# ARFGEF2 (ADP ribosylation factor guanine nucleotide exchange factor 2) in Gallus gallus

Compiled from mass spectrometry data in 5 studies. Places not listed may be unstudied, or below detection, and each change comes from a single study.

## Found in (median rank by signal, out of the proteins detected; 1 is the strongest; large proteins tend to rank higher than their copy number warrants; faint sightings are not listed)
bursa of Fabricius (Gallus gallus with Reticuloendotheliosis virus)	rank 1300 of 5600 (1 study)
DT40 cells	rank 1500 of 5100 (2 studies, 1300 to 1700)
brain	rank 2300 of 6300 (1 study)
liver	rank 2600 of 5300 (1 study)